Title: FERM domain containing 4A (Frmd4a), Rattus norvegicus [A0A0G2K2R0]

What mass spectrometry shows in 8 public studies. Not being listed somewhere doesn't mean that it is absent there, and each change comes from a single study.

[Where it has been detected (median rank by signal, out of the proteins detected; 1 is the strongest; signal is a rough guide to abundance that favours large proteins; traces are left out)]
* cortical neurons — #1600 of 3300 (2 studies, 940 to 2400)
* hippocampus — #3000 of 6800 (2 studies, 2500 to 3400)
* INS-1 cells — #3400 of 5000 (1 study)
* cerebellar white matter — #3400 of 4900 (1 study)

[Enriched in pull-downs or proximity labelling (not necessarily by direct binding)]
* GST-14-3-3 epsilon pull-downs from cortical neuron lysate of embryonic rats | wild-type 14-3-3 pull-down vs K49E mutant 14-3-3 pull-down, both with vehicle | 14-fold (n=3)

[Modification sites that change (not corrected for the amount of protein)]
* S438 phosphorylation (A0A0G2K2R0): differentiated rat L6 myotubes | DNP vs untreated | 3.4-fold lower (n=4)
* S438 phosphorylation (A0A0G2K2R0): differentiated rat L6 myotubes | aripiprazole vs untreated | 2.2-fold lower (n=4)
* S438 phosphorylation (A0A0G2K2R0): differentiated rat L6 myotubes | hyperosmotic stress vs untreated | 2.4-fold lower (n=3)
* S442 phosphorylation (A0A0G2K2R0): differentiated rat L6 myotubes | DNP vs untreated | 3-fold lower (n=4)
* S442 phosphorylation (A0A0G2K2R0): differentiated rat L6 myotubes | aripiprazole vs untreated | 2.2-fold lower (n=4)
* S442 phosphorylation (A0A0G2K2R0): differentiated rat L6 myotubes | hyperosmotic stress vs untreated | 2.4-fold lower (n=3)